# SAOUHSC_02448, Alpha/beta hydrolase in Staphylococcus aureus

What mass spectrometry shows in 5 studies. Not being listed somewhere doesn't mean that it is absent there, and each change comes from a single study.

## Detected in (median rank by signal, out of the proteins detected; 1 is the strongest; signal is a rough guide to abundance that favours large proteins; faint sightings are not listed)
  cultured cells [rank 1000 of 1600 (3 studies, 590 to 1000)]

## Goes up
  Staphylococcus aureus NCTC 8325 cultures in exponential growth phase; 3.13 µM I16 vs DMSO, exponential phase: 1.6× (n=3)

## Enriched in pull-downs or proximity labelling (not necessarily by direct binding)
  probe-labelled lysate of Staphylococcus aureus NCTC 8325 cells, enriched on avidin beads; 10 uM ML293 probe vs DMSO: quantified only in 10 uM probe (n=4)